## Lipid changes in adipose tissue of male Mozambique tilapia with pansteatitis

Pansteatitis is an inflammatory disease of fat tissue that has caused mortality events among fish at Loskop Dam, South Africa, and has been linked to oxidised dietary lipids and environmental stressors. Wild male Mozambique tilapia were captured there and graded as healthy or affected at necropsy. Their adipose tissue lipids were then compared by liquid chromatography–mass spectrometry.

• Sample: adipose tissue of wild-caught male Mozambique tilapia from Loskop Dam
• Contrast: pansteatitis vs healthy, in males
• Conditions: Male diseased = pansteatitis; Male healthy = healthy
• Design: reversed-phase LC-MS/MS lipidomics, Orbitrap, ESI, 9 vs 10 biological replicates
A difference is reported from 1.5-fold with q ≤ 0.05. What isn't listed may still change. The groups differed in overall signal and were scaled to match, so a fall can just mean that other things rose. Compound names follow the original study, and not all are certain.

Of 944 compounds compared, 314 were higher and 13 lower in “Male diseased” than in “Male healthy”.

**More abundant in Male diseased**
Name,Fold,Consistent replicates
GlcCer 18:1;O2/23:0;O,180-fold,9/9
HexCer 18:0;O3/16:0,110-fold,9/9
Cer 18:0;O3/22:0,110-fold,9/9
CAR 18:1,100-fold,9/9
HexCer 18:0;O3/18:0,100-fold,9/9
Cer 18:0;O3/18:0,93-fold,9/9
HexCer 18:0;O3/20:0,88-fold,9/9
Cer 18:1;O3/24:0,75-fold,9/9
Cer 18:0;O3/20:0,73-fold,9/9
GlcCer 18:0;O3/18:0,67-fold,9/9
Cer 18:0;O3/22:0;O,61-fold,9/9
HexCer 18:0;O3/24:1,59-fold,9/9
GlcCer 18:1;O2/16:0,57-fold,9/9
SM 20:0;O3/16:0,54-fold,9/9
HexCer 18:1;O2/16:0,54-fold,9/9
HexCer 18:0;O3/21:0,46-fold,9/9
HexCer 18:0;O3/22:0,46-fold,9/9
GlcCer 18:1;O2/14:1,46-fold,9/9
GlcCer 18:1;O2/16:1,45-fold,9/9
GlcCer 18:1;O2/18:0;O,44-fold,9/9
GlcCer 18:0;O3/21:0;O,41-fold,9/9
GlcCer 18:0;O3/20:0;O,41-fold,9/9
HexCer 18:0;O3/14:0,38-fold,9/9
CAR 18:0,35-fold,9/9
SM 18:1;O2/18:0,33-fold,9/9
HexCer 18:0;O3/22:1,30-fold,9/9
GlcCer 18:1;O2/22:1,29-fold,9/9
Cer 18:1;O2/20:0,22-fold,9/9
SM 18:0;O3/16:0,21-fold,9/9
PC P-20:0_22:5,21-fold,9/9
LPC O-20:1,19-fold,9/9
SM 18:1;O2/16:0,18-fold,9/9
Cer 18:0;O3/14:0,17-fold,9/9
SM 18:1;O2/20:3,17-fold,9/9
HexCer 18:1;O2/14:0,15-fold,9/9
GlcCer 18:0;O3/24:0;O,14-fold,9/9
PC P-20:0_16:0,14-fold,9/9
LPC P-20:0,14-fold,9/9
SM 16:0;O2/18:0,12-fold,9/9
PC P-16:0_18:1,12-fold,9/9
LPC 20:5,11-fold,9/9
Cer 18:0;O2/14:0,11-fold,9/9
PC O-18:1_22:5,10-fold,9/9
PE P-16:0_18:1,10-fold,9/9
LPC 20:0,10-fold,9/9
PC O-16:1_18:1,9.8-fold,9/9
PC P-20:0_20:5,9.1-fold,9/9
PC O-16:0_20:4,9.1-fold,9/9
SM 18:0;O2/24:3,9-fold,9/9
LPC O-16:1,8.7-fold,9/9
PI 38:5,7.9-fold,9/9
PC O-18:1_20:5,7.9-fold,9/9
PC 16:0_20:0,7.8-fold,9/9
SM 16:1;O2/18:0,7.7-fold,9/9
Cer 18:1;O2/16:0,7.5-fold,9/9
LPC O-18:1,7.4-fold,9/9
PC O-20:1_22:5,7.2-fold,9/9
LPC 20:4,7.2-fold,9/9
LPC 22:5,7-fold,9/9
PC P-16:0_20:5,6.6-fold,9/9
PC O-16:0_20:5,6.5-fold,9/9
SM 18:1;O2/22:0,6.4-fold,8/9
LPC O-16:0,6.3-fold,9/9
LdMePE 16:0,6.2-fold,9/9
FA 22:6;O2,6-fold,8/9
LPC 16:0,6-fold,9/9
PC 16:0_16:0,5.9-fold,9/9
PS 36:1,5.8-fold,8/9
LPC P-16:0,5.7-fold,9/9
LPC 18:4,5.7-fold,9/9
LdMePE 18:0,5.7-fold,9/9
PS 18:0_18:1,5.7-fold,8/9
SM 18:1;O2/20:0,5.6-fold,8/9
GlcCer 18:1;O2/20:1,5.3-fold,9/9
SM 18:1;O2/24:1,5.3-fold,8/9
TG 16:1_18:1_6:1;O,5.3-fold,9/9
PC 18:1_20:0,5.2-fold,9/9
PC O-16:0_22:4,5.2-fold,9/9
TG 22:5;O2_22:6_22:6,5.1-fold,9/9
LPC 22:6,5-fold,9/9
PC O-16:0_14:0,5-fold,9/9
TG 22:5;O2_22:5_22:6,5-fold,9/9
PC O-18:0_22:6,4.8-fold,9/9
PC 18:0_18:1,4.8-fold,8/9
PC P-18:1_22:6,4.8-fold,9/9
LPC 16:1,4.8-fold,9/9
PC P-16:0_16:0,4.6-fold,9/9
PC O-16:1_22:4,4.6-fold,8/9
DMPE 16:0_20:5,4.5-fold,9/9
LPC 18:0,4.5-fold,9/9
TG 22:5;O_20:3;O_22:6,4.5-fold,9/9
TG 22:6;O2_22:6_22:6,4.5-fold,8/9
TG 22:6_22:6_22:5;O4,4.5-fold,9/9
PC 16:0_18:1,4.4-fold,9/9
PE-NMe2 16:0_18:1,4.4-fold,9/9
SM 18:1;O2/14:0,4.4-fold,8/9
LPC 18:1,4.3-fold,9/9
PC O-16:1_22:5,4.3-fold,8/9
PC P-16:0_16:1,4.3-fold,9/9
TG 22:6;O2_18:3_18:4,4.3-fold,8/9
PC P-16:1_22:6,4.1-fold,8/9
PC 16:0_18:0,4-fold,9/9
TG 22:1_22:6_24:1,4-fold,9/9
TG 20:5;O2_18:3_22:6,4-fold,9/9
PC 14:0_16:0,4-fold,9/9
TG 22:6;O4_18:4_22:6,3.9-fold,8/9
PC P-16:0_18:4,3.9-fold,9/9
TG 22:6;O2_18:4_22:6,3.9-fold,8/9
LPS 18:0,3.8-fold,9/9
TG 22:6;O6_14:0_16:0,3.8-fold,8/9
PC 18:0_22:5,3.8-fold,9/9
PC O-20:1_16:0,3.7-fold,8/9
PC O-16:0_16:0,3.7-fold,8/9
TG 20:5;O2_18:4_22:6,3.7-fold,8/9
TG 16:0_16:0_6:0;O2,3.6-fold,9/9
TG 22:6;O4_14:0_16:1,3.6-fold,7/9
LPE 18:0,3.6-fold,9/9
TG 22:6;O6_16:0_16:0,3.6-fold,9/9
TG 22:6;O6_18:1_22:6,3.6-fold,9/9
TG 20:5;O6_16:0_16:0,3.6-fold,9/9
PS 38:5,3.6-fold,9/9
TG 24:2_22:6_23:0,3.6-fold,9/9
TG 24:1_22:2_22:6,3.6-fold,9/9
PE P-16:0_20:4,3.5-fold,8/9
LPE 22:6,3.5-fold,9/9
TG 22:6;O6_16:0_22:6,3.5-fold,8/9
TG 22:6;O6_16:0_16:1,3.5-fold,9/9
TG 22:6;O4_14:0_22:6,3.5-fold,7/9
TG 22:6;O2_18:4_18:4,3.5-fold,8/9
PE P-18:1_22:6,3.5-fold,9/9
PC 22:6_22:6,3.5-fold,8/9
SM 19:0;O2/18:1,3.5-fold,7/9
TG 22:6_24:1_24:1,3.4-fold,9/9
TG 22:6;O4_18:1_18:4,3.4-fold,7/9
TG 22:5;O2_18:3_22:6,3.4-fold,9/9
TG 22:5;O2_18:4_22:6,3.3-fold,9/9
TG 22:1_22:1_22:6,3.3-fold,9/9
PC P-16:0_22:6,3.3-fold,9/9
TG 20:5;O2_22:5_22:6,3.3-fold,9/9
TG 16:0_18:3_8:0;O,3.3-fold,9/9
SM 16:1;O2/24:1,3.3-fold,8/9
TG 22:6;O4_16:0_18:4,3.3-fold,7/9
TG 22:6;O4_16:0_18:3,3.2-fold,7/9
TG 22:2_22:6_23:0,3.2-fold,9/9
TG 28:0_22:2_22:6,3.2-fold,9/9
PG 22:6_22:6,3.2-fold,8/9
TG 22:6;O4_18:4_22:5,3.2-fold,9/9
TG 22:6;O4_14:0_22:5,3.2-fold,7/9
TG 22:6;O4_18:1_20:4,3.2-fold,7/9
LPC 18:2,3.2-fold,9/9
TG 20:5;O4_16:0_18:4,3.2-fold,7/9
TG 22:6;O4_16:0_22:6,3.2-fold,7/9
LPC 20:1,3.2-fold,9/9
Cer 18:1;O2/14:0,3.2-fold,9/9
TG 22:6;O2_16:1_22:6,3.2-fold,8/9
Cer 18:0;O3/20:0;O,3.1-fold,7/7
PE 18:0_18:1,3.1-fold,8/9
PS 18:0_20:5,3.1-fold,8/9
TG 22:6;O6_16:0_18:1,3.1-fold,8/9
DMPE 16:0_22:5,3.1-fold,9/9
DG 20:2_22:6,3.1-fold,8/9
TG 22:6;O4_16:1_18:4,3.1-fold,7/9
PC 16:0_22:5,3.1-fold,9/9
SM 18:1;O2/23:0,3.1-fold,8/9
TG 22:6;O6_18:1_22:5,3.1-fold,9/9
TG 22:6;O2_14:0_22:6,3-fold,8/9
TG 20:4;O2_22:6_22:6,2.9-fold,9/9
PE 18:0_20:4,2.9-fold,7/9
TG 22:6;O4_18:1_22:6,2.8-fold,7/9
SM 18:1;O2/24:0,2.8-fold,8/9
TG 22:6;O4_18:4_18:4,2.8-fold,8/9
PG 38:6,2.8-fold,8/9
TG 22:1_22:5_22:6,2.8-fold,9/9
PC 20:0_22:6,2.7-fold,8/9
Cer 18:1;O2/24:1,2.7-fold,9/9
TG 22:6;O4_16:0_22:5,2.7-fold,7/9
LPC 17:0,2.7-fold,9/9
PI 36:4,2.7-fold,9/9
TG 18:1;O2_18:1;O2_20:4,2.7-fold,8/9
TG 22:5;O2_18:1_18:1,2.7-fold,8/9
PE P-18:0_22:6,2.7-fold,7/9
TG 22:6;O4_16:0_20:4,2.7-fold,8/9
PC O-16:1_16:0,2.7-fold,8/9
TG 22:6;O6_16:0_18:4,2.6-fold,8/9
TG 22:4;O2_18:1;O2_20:4,2.6-fold,7/9
PS 40:4,2.6-fold,8/9
PI 20:1_20:4,2.6-fold,8/9
TG 22:6;O2_18:1_22:6,2.6-fold,8/9
TG 22:5;O2_18:1_22:6,2.6-fold,9/9
PC O-18:1_22:6,2.6-fold,8/9
TG 22:6;O2_14:0_18:1,2.6-fold,9/9
TG 22:5;O2_16:0_18:1,2.6-fold,8/9
TG 22:6;O4_18:1_22:5,2.6-fold,7/9
TG 22:6;O2_16:1_18:4,2.6-fold,8/9
LPC 18:3,2.6-fold,9/9
TG 22:6;O2_16:0_18:3,2.6-fold,8/9
TG 25:0_22:1_22:6,2.6-fold,9/9
TG 22:6;O4_16:0_16:1,2.6-fold,7/9
PC O-16:0_18:1,2.6-fold,8/9
CAR 13:0,2.5-fold,8/9
TG 22:5;O2_18:3_18:3,2.5-fold,8/9
TG 18:1_18:1_20:5;O2,2.5-fold,9/9
TG 20:4;O2_16:0_18:3,2.5-fold,9/9
PE P-16:0_22:5,2.5-fold,8/9
PE 40:5,2.5-fold,9/9
TG 18:2;O2_16:0_18:4,2.5-fold,9/9
SM 20:0;O2/18:1,2.5-fold,7/9
PC 18:1_22:5,2.5-fold,8/9
TG 30:1_16:0_22:6,2.5-fold,9/9
TG 22:6;O2_14:0_18:4,2.5-fold,8/9
TG 22:5;O2_16:1_22:6,2.5-fold,8/9
TG 20:5;O2_16:0_18:4,2.5-fold,8/9
TG 22:5;O2_14:0_20:5,2.4-fold,8/9
LPC 22:0,2.4-fold,9/9
PE 16:0_20:5,2.4-fold,8/9
TG 16:0_16:1_7:1;O,2.4-fold,9/9
LPE 18:1,2.4-fold,9/9
TG 22:5;O2_14:1_16:0,2.4-fold,8/9
PC 15:0_16:0,2.4-fold,9/9
TG 22:5;O_20:3;O_16:1,2.4-fold,9/9
TG 22:6_22:6_18:1;O4,2.4-fold,9/9
TG 22:0_22:5_24:1,2.4-fold,9/9
TG 20:5;O2_16:0_18:1,2.4-fold,9/9
TG 22:5;O2_16:0_16:1,2.4-fold,8/9
DMPE 16:0_22:6,2.4-fold,8/9
LPC 24:0,2.4-fold,9/9
TG 18:3;O2_16:0_18:4,2.4-fold,8/9
PC O-16:0_22:6,2.4-fold,8/9
TG 16:0_18:2_9:0;O,2.3-fold,9/9
PC P-18:1_22:5,2.3-fold,8/9
TG 18:2_18:2_22:5;O2,2.3-fold,9/9
TG 22:5;O2_16:0_18:2,2.3-fold,8/9
SM 18:1;O2/22:3,2.3-fold,7/9
TG 22:5;O6_14:0_18:1,2.3-fold,9/9
TG 16:0_16:0_22:6;O2,2.3-fold,8/9
TG 16:0_16:0_22:5;O4,2.3-fold,9/9
TG O-16:0_22:5_22:6,2.3-fold,9/9
TG 18:1;O2_18:1;O2_22:6,2.3-fold,7/9
PI 18:0_20:4,2.3-fold,8/9
TG 18:3;O_22:5;O_16:0,2.3-fold,8/9
TG 22:6;O8_16:0_16:0,2.3-fold,9/9
TG 22:5;O2_16:0_18:4,2.2-fold,9/9
TG 22:6;O4_16:0_18:1,2.2-fold,8/9
TG 22:5;O2_16:1_18:1,2.2-fold,9/9
TG 22:4;O_22:4;O_22:6,2.2-fold,8/9
TG 22:6;O2_16:0_22:6,2.2-fold,8/9
PC 16:0_20:5,2.2-fold,8/9
TG 27:0_18:1_22:6,2.2-fold,9/9
PE 16:0_22:6,2.1-fold,9/9
TG 20:2_22:6_22:6,2.1-fold,8/9
TG 22:5;O_18:1;O_16:1,2.1-fold,9/9
PC 16:0_20:3,2.1-fold,9/9
TG 16:1_16:1_22:6;O2,2.1-fold,9/9
TG 18:1;O2_18:1;O2_22:5,2.1-fold,8/9
TG 22:6;O4_16:0_18:2,2.1-fold,8/9
TG 22:6;O4_18:1_18:1,2.1-fold,9/9
TG 18:1_22:5_24:0,2.1-fold,9/9
SM 40:2,2.1-fold,7/9
TG 22:5;O2_18:1_18:4,2.1-fold,8/9
TG 18:1_22:6_26:0,2-fold,9/9
TG 22:0_22:5_22:5,2-fold,8/9
TG 22:6;O4_14:0_16:0,2-fold,8/9
PS 16:0_22:6,2-fold,8/9
TG 16:0_18:1_22:5;O4,2-fold,8/9
PC 16:0_20:4,2-fold,9/9
TG 18:1_22:5_26:0,2-fold,9/9
TG 20:5;O2_16:0_16:1,2-fold,7/9
PC O-16:0_18:4,2-fold,9/9
TG 18:3;O2_16:1_18:4,2-fold,7/9
PS 18:0_22:5,2-fold,7/9
TG 20:1_22:6_23:0,2-fold,9/9
TG 18:1;O2_18:1;O2_18:1,2-fold,9/9
TG 22:1_22:2_22:6,2-fold,7/9
PC 14:0_20:5,2-fold,8/9
PE 38:3,2-fold,9/9
TG 22:5;O2_16:0_22:6,2-fold,8/9
TG 20:4;O2_16:0_16:1,2-fold,7/9
PE 16:0_22:5,1.9-fold,7/9
TG 14:0_16:0_9:0;O,1.9-fold,8/9
TG 20:2_22:6_23:0,1.9-fold,9/9
TG 18:1_22:6_24:0,1.9-fold,9/9
TG 18:1_18:1_22:5;O4,1.9-fold,8/9
TG 22:6;O2_16:0_16:1,1.9-fold,7/9
PC O-16:1_22:6,1.9-fold,8/9
TG 18:1_18:1_9:1;O,1.9-fold,9/9
TG 22:3_22:4_22:4,1.9-fold,8/9
TG 22:6_24:0_24:0,1.9-fold,9/9
TG 18:0_18:4_20:4;O2,1.9-fold,9/9
PE 18:0_20:5,1.9-fold,7/9
PC 15:0_22:6,1.8-fold,8/9
TG 20:1_22:5_22:6,1.8-fold,7/9
TG 20:4_22:1_22:6,1.8-fold,9/9
TG 20:5;O2_16:0_16:0,1.8-fold,7/9
PC 16:0_18:4,1.8-fold,8/9
TG O-16:0_22:6_22:6,1.7-fold,8/9
TG 20:5;O2_14:0_16:0,1.7-fold,7/9
PC 16:0_16:1,1.7-fold,8/9
TG 22:1_22:6_22:6,1.7-fold,8/9
PE O-18:0_22:6,1.7-fold,9/9
TG 20:4_22:4_22:4,1.7-fold,7/9
TG 22:3_22:5_22:6,1.7-fold,8/9
MMPE 17:1_22:5,1.7-fold,9/9
PC 18:0_20:5,1.7-fold,8/9
TG 18:1_18:1_18:2;O2,1.7-fold,8/9
TG 26:1_22:6_22:6,1.7-fold,8/9
TG 20:2_22:5_22:6,1.7-fold,8/9
PC O-16:1_16:1,1.6-fold,8/9
TG 20:4_22:0_22:5,1.6-fold,8/9
TG 20:0_22:6_22:6,1.6-fold,9/9
TG 18:1_22:6_6:0;O,1.6-fold,8/9
TG 18:3;O2_16:0_18:2,1.6-fold,7/9
TG 18:1_20:2_24:1,1.6-fold,9/9
TG 22:2_22:6_22:6,1.6-fold,7/9
TG 16:0_22:5_24:0,1.5-fold,9/9

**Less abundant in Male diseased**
Metabolite,Fold,Consistent replicates
TG 14:0_16:0_18:0,15-fold,9/9
TG 14:0_18:0_20:0,5.4-fold,9/9
TG 16:0_17:0_18:0,4.7-fold,9/9
TG 16:0_16:0_17:0,4.3-fold,9/9
TG 16:0_18:0_18:0,3.9-fold,9/9
TG 16:0_16:0_21:0,3.6-fold,8/9
TG 16:0_16:0_18:0,3.3-fold,9/9
TG 15:0_17:0_17:1,3.1-fold,9/9
TG 15:0_16:0_16:0,3-fold,9/9
TG 18:1_20:4_20:5,3-fold,8/9
TG 14:0_18:1_18:1;O,3-fold,9/9
TG 16:0_16:0_23:0,2.9-fold,9/9
TG 16:0_16:0_22:0,2.9-fold,8/9

The largest increases fall on sphingolipids: ceramides, hexosylceramides and glucosylceramides, many with trihydroxy (O3) sphingoid bases, rise tens to over a hundred-fold, together with the acylcarnitines CAR 18:1 and 18:0. The decreases are mostly triglycerides built from saturated chains, for example TG 14:0_16:0_18:0, which is 15-fold lower. Affected fat is necrotic and infiltrated by inflammatory cells, so shifts in cell composition contribute to these differences alongside metabolic change.